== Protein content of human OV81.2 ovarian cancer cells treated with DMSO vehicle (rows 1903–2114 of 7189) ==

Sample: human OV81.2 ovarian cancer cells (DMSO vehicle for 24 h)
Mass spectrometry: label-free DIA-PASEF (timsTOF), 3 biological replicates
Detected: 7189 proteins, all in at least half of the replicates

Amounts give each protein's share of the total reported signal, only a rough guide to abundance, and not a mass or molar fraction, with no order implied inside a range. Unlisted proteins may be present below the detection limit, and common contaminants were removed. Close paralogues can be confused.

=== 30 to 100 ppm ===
gene,accession,name
AACS,Q86V21,Acetoacetyl-CoA synthetase
ABCF3,Q9NUQ8,ATP-binding cassette sub-family F member 3
ABHD10,Q9NUJ1,"Palmitoyl-protein thioesterase ABHD10, mitochondrial"
ABHD12,Q8N2K0,Lysophosphatidylserine lipase ABHD12
ABI1,Q8IZP0,Abl interactor 1
ACP1,P24666,Low molecular weight phosphotyrosine protein phosphatase
ACSL4,O60488,Long-chain-fatty-acid--CoA ligase 4
ACTR10,Q9NZ32,Actin-related protein 10
ACYP1,P07311,Acylphosphatase-1
AKR7A2,O43488,Aflatoxin B1 aldehyde reductase member 2
ALDH2,P05091,"Aldehyde dehydrogenase, mitochondrial"
ANKS1B,Q7Z6G8,Ankyrin repeat and sterile alpha motif domain-containing protein 1B
APMAP,Q9HDC9,Adipocyte plasma membrane-associated protein
ARF5,P84085,ADP-ribosylation factor 5
ARFGAP1,Q8N6T3,ADP-ribosylation factor GTPase-activating protein 1
ARFIP1,P53367,Arfaptin-1
ARG2,P78540,"Arginase-2, mitochondrial"
ARPC5,O15511,Actin-related protein 2/3 complex subunit 5
ASL,P04424,Argininosuccinate lyase
ATG3,Q9NT62,Ubiquitin-like-conjugating enzyme ATG3
ATP13A1,Q9HD20,Endoplasmic reticulum transmembrane helix translocase
ATP5MG,O75964,"ATP synthase F(0) complex subunit g, mitochondrial"
ATP6V0A1,Q93050,V-type proton ATPase 116 kDa subunit a 1
AUP1,Q9Y679,Lipid droplet-regulating VLDL assembly factor AUP1
BAG3,O95817,BAG family molecular chaperone regulator 3
BCAT2,O15382,"Branched-chain-amino-acid aminotransferase, mitochondrial"
BRD4,O60885,Bromodomain-containing protein 4
C9orf78,Q9NZ63,Splicing factor C9orf78
CASP3,P42574,Caspase-3
CC2D1A,Q6P1N0,Coiled-coil and C2 domain-containing protein 1A
CCDC91,Q7Z6B0,Coiled-coil domain-containing protein 91
CCZ1B/CCZ1,P86790,Vacuolar fusion protein CCZ1 homolog B
CDC40,O60508,Pre-mRNA-processing factor 17
CDC73,Q6P1J9,Parafibromin
CDK12,Q9NYV4,Cyclin-dependent kinase 12
CERS2,Q96G23,Ceramide synthase 2
CFAP36,Q96G28,Cilia- and flagella-associated protein 36
CHD1,O14646,Chromodomain-helicase-DNA-binding protein 1
CLIP1,P30622,CAP-Gly domain-containing linker protein 1
CMTR1,Q8N1G2,Cap-specific mRNA (nucleoside-2'-O-)-methyltransferase 1
CNP,P09543,"2',3'-cyclic-nucleotide 3'-phosphodiesterase"
COA3,Q9Y2R0,"Cytochrome c oxidase assembly factor 3 homolog, mitochondrial"
COPS5,Q92905,COP9 signalosome complex subunit 5
CPNE1,Q99829,Copine-1
CTDSPL2,Q05D32,CTD small phosphatase-like protein 2
CTSL,P07711,Procathepsin L
CWC22,Q9HCG8,Pre-mRNA-splicing factor CWC22 homolog
DCAF13,Q9NV06,DDB1- and CUL4-associated factor 13
DCPS,Q96C86,m7GpppX diphosphatase
DCTD,P32321,Deoxycytidylate deaminase
DDX19A,Q9NUU7,ATP-dependent RNA helicase DDX19A
DDX41,Q9UJV9,Probable ATP-dependent RNA helicase DDX41
DDX54,Q8TDD1,ATP-dependent RNA helicase DDX54
DECR1,Q16698,"2,4-dienoyl-CoA reductase [(3E)-enoyl-CoA-producing], mitochondrial"
DYNC1I2,Q13409,Cytoplasmic dynein 1 intermediate chain 2
EFHD2,Q96C19,EF-hand domain-containing protein D2
ELP4,Q96EB1,Elongator complex protein 4
ERAP1,Q9NZ08,Endoplasmic reticulum aminopeptidase 1
EWSR1,Q01844,RNA-binding protein EWS
EXOSC3,Q9NQT5,Exosome complex component RRP40
FAHD2A,Q96GK7,"Oxaloacetate tautomerase FAHD2A, mitochondrial"
FAM136A,Q96C01,Protein FAM136A
FAM3C,Q92520,Protein FAM3C
FBXO22,Q8NEZ5,F-box only protein 22
FDXR,P22570,"NADPH:adrenodoxin oxidoreductase, mitochondrial"
FLNC,Q14315,Filamin-C
FLYWCH1,Q4VC44,FLYWCH-type zinc finger-containing protein 1
FOXK1,P85037,Forkhead box protein K1
GCHFR,P30047,GTP cyclohydrolase 1 feedback regulatory protein
GFM1,Q96RP9,"Elongation factor G, mitochondrial"
GGH,Q92820,Gamma-glutamyl hydrolase
GLTP,Q9NZD2,Glycolipid transfer protein
GNAI3,P08754,Guanine nucleotide-binding protein G(i) subunit alpha-3
GNE,Q9Y223,Bifunctional UDP-N-acetylglucosamine 2-epimerase/N-acetylmannosamine kinase
GNL2,Q13823,Nucleolar GTP-binding protein 2
GNL3,Q9BVP2,Guanine nucleotide-binding protein-like 3
GOPC,Q9HD26,Golgi-associated PDZ and coiled-coil motif-containing protein
GPC1,P35052,Glypican-1
GPHN,Q9NQX3,Gephyrin
GSTK1,Q9Y2Q3,Glutathione S-transferase kappa 1
HCCS,P53701,Holocytochrome c-type synthase
HDGFL2,Q7Z4V5,Hepatoma-derived growth factor-related protein 2
HERC2,O95714,E3 ubiquitin-protein ligase HERC2
HGH1,Q9BTY7,Protein HGH1 homolog
HIBCH,Q6NVY1,"3-hydroxyisobutyryl-CoA hydrolase, mitochondrial"
HSD17B11,Q8NBQ5,Estradiol 17-beta-dehydrogenase 11
IFT25,Q9Y547,Intraflagellar transport protein 25 homolog
ILVBL,A1L0T0,2-hydroxyacyl-CoA lyase 2
IMP3,Q9NV31,U3 small nucleolar ribonucleoprotein protein IMP3
INTS9,Q9NV88,Integrator complex subunit 9
IRGQ,Q8WZA9,Immunity-related GTPase family Q protein
IVNS1ABP,Q9Y6Y0,Influenza virus NS1A-binding protein
IWS1,Q96ST2,Protein IWS1 homolog
KGD4,P82909,Alpha-ketoglutarate dehydrogenase component 4
KLC1,Q07866,Kinesin light chain 1
LACTB2,Q53H82,Endoribonuclease LACTB2
LARP4B,Q92615,La-related protein 4B
LCMT1,Q9UIC8,Leucine carboxyl methyltransferase 1
LEO1,Q8WVC0,RNA polymerase-associated protein LEO1
LIMS1,P48059,LIM and senescent cell antigen-like-containing domain protein 1
LIPA,P38571,Lysosomal acid lipase/cholesteryl ester hydrolase
LRWD1,Q9UFC0,Leucine-rich repeat and WD repeat-containing protein 1
MAP1A,P78559,Microtubule-associated protein 1A
MAP1S,Q66K74,Microtubule-associated protein 1S
MAP3K4,Q9Y6R4,Mitogen-activated protein kinase kinase kinase 4
MEMO1,Q9Y316,Protein MEMO1
METTL13,Q8N6R0,eEF1A lysine and N-terminal methyltransferase
MFAP1,P55081,Microfibrillar-associated protein 1
MIPEP,Q99797,Mitochondrial intermediate peptidase
MITD1,Q8WV92,MIT domain-containing protein 1
MNAT1,P51948,CDK-activating kinase assembly factor MAT1
MPC2,O95563,Mitochondrial pyruvate carrier 2
MRPL2,Q5T653,Large ribosomal subunit protein uL2m
MRPL22,Q9NWU5,Large ribosomal subunit protein uL22m
MRPL24,Q96A35,Large ribosomal subunit protein uL24m
MRPL28,Q13084,Large ribosomal subunit protein bL28m
MRPL46,Q9H2W6,Large ribosomal subunit protein mL46
MRPS24,Q96EL2,Small ribosomal subunit protein uS3m
MRPS30,Q9NP92,Large ribosomal subunit protein mL65
MRPS7,Q9Y2R9,Small ribosomal subunit protein uS7m
MT-ATP6,P00846,ATP synthase F(0) complex subunit a
MTMR12,Q9C0I1,Myotubularin-related protein 12
MYOF,Q9NZM1,Myoferlin
NCOA5,Q9HCD5,Nuclear receptor coactivator 5
NDUFB6,O95139,NADH dehydrogenase [ubiquinone] 1 beta subcomplex subunit 6
NDUFS7,O75251,"NADH dehydrogenase [ubiquinone] iron-sulfur protein 7, mitochondrial"
NEMF,O60524,Ribosome quality control complex subunit NEMF
NLE1,Q9NVX2,Notchless protein homolog 1
NPC1,O15118,NPC intracellular cholesterol transporter 1
NTPCR,Q9BSD7,Cancer-related nucleoside-triphosphatase
NUCB2,P80303,Nucleobindin-2
NUP210,Q8TEM1,Nuclear pore membrane glycoprotein 210
NUP54,Q7Z3B4,Nucleoporin p54
NUSAP1,Q9BXS6,Nucleolar and spindle-associated protein 1
OGFOD1,Q8N543,Prolyl 3-hydroxylase OGFOD1
OSBPL9,Q96SU4,Oxysterol-binding protein-related protein 9
PACSIN2,Q9UNF0,Protein kinase C and casein kinase substrate in neurons protein 2
PALS2,Q9NZW5,Protein PALS2
PBK,Q96KB5,Lymphokine-activated killer T-cell-originated protein kinase
PCM1,Q15154,Pericentriolar material 1 protein
PDCL3,Q9H2J4,Phosducin-like protein 3
PDE12,Q6L8Q7,"2',5'-phosphodiesterase 12"
PDS5B,Q9NTI5,Sister chromatid cohesion protein PDS5 homolog B
PFKL,P17858,"ATP-dependent 6-phosphofructokinase, liver type"
PLA2G4A,P47712,Cytosolic phospholipase A2
PLOD2,O00469,"Procollagen-lysine,2-oxoglutarate 5-dioxygenase 2"
PLS1,Q14651,Plastin-1
POLD1,P28340,DNA polymerase delta catalytic subunit
POLR2A,P24928,DNA-directed RNA polymerase II subunit RPB1
POLR2C,P19387,DNA-directed RNA polymerase II subunit RPB3
PPIH,O43447,Peptidyl-prolyl cis-trans isomerase H
PPP1R15B,Q5SWA1,Protein phosphatase 1 regulatory subunit 15B
PPP1R7,Q15435,Protein phosphatase 1 regulatory subunit 7
PPP1R9B,Q96SB3,Neurabin-2
PPT1,P50897,Palmitoyl-protein thioesterase 1
PRCP,P42785,Lysosomal Pro-X carboxypeptidase
PRKAG1,P54619,5'-AMP-activated protein kinase subunit gamma-1
PRPF38B,Q5VTL8,Pre-mRNA-splicing factor 38B
PRRC1,Q96M27,Protein PRRC1
PRRC2A,P48634,Protein PRRC2A
PSAP,P07602,Prosaposin
PSMB8,P28062,Proteasome subunit beta type-8
PTCD2,Q8WV60,"Pentatricopeptide repeat-containing protein 2, mitochondrial"
PTPN1,P18031,Tyrosine-protein phosphatase non-receptor type 1
PUM1,Q14671,Pumilio homolog 1
PWP2,Q15269,Periodic tryptophan protein 2 homolog
PXDN,Q92626,Peroxidasin homolog
PYCR2,Q96C36,Pyrroline-5-carboxylate reductase 2
RAB35,Q15286,Ras-related protein Rab-35
RALB,P11234,Ras-related protein Ral-B
RBFOX2/RBFOX1,O43251,RNA binding protein fox-1 homolog 2
RBM12B,Q8IXT5,RNA-binding protein 12B
RBM27,Q9P2N5,RNA-binding protein 27
RCN2,Q14257,Reticulocalbin-2
RFC5,P40937,Replication factor C subunit 5
RTCA,O00442,RNA 3'-terminal phosphate cyclase
SCAMP3,O14828,Secretory carrier-associated membrane protein 3
SCCPDH,Q8NBX0,Saccharopine dehydrogenase-like oxidoreductase
SEC63,Q9UGP8,Translocation protein SEC63 homolog
SEPTIN6,Q14141,Septin-6
SGMS2,Q8NHU3,Phosphatidylcholine:ceramide cholinephosphotransferase 2
SH3BGRL,O75368,Adapter SH3BGRL
SH3GLB2,Q9NR46,Endophilin-B2
SLBP,Q14493,Histone RNA hairpin-binding protein
SLC12A2,P55011,Solute carrier family 12 member 2
SLC25A24,Q6NUK1,Mitochondrial adenyl nucleotide antiporter SLC25A24
SLC7A1,P30825,High affinity cationic amino acid transporter 1
SMNDC1,O75940,Survival of motor neuron-related-splicing factor 30
SNAP29,O95721,Synaptosomal-associated protein 29
SPAG7,O75391,Sperm-associated antigen 7
SPC24,Q8NBT2,Kinetochore protein Spc24
STAMBP,O95630,STAM-binding protein
STRN,O43815,Striatin
STXBP1,P61764,Syntaxin-binding protein 1
TACO1,Q9BSH4,Translational activator of cytochrome c oxidase 1
TBCD,Q9BTW9,Tubulin-specific chaperone D
THOC6,Q86W42,THO complex subunit 6
TIMM17A,Q99595,Mitochondrial import inner membrane translocase subunit Tim17-A
TMA16,Q96EY4,Translation machinery-associated protein 16
TMEM11,P17152,"Transmembrane protein 11, mitochondrial"
TMEM165,Q9HC07,Putative divalent cation/proton antiporter TMEM165
UFL1,O94874,E3 UFM1-protein ligase 1
UFSP2,Q9NUQ7,Ufm1-specific protease 2
UGGT1,Q9NYU2,UDP-glucose:glycoprotein glucosyltransferase 1
UHRF1,Q96T88,E3 ubiquitin-protein ligase UHRF1
URB1,O60287,Nucleolar pre-ribosomal-associated protein 1
USP22,Q9UPT9,Ubiquitin carboxyl-terminal hydrolase 22
UTP14A,Q9BVJ6,U3 small nucleolar RNA-associated protein 14 homolog A
VPS13C,Q709C8,Intermembrane lipid transfer protein VPS13C
WDFY1,Q8IWB7,WD repeat and FYVE domain-containing protein 1
WRAP53,Q9BUR4,Telomerase Cajal body protein 1
XPO7,Q9UIA9,Exportin-7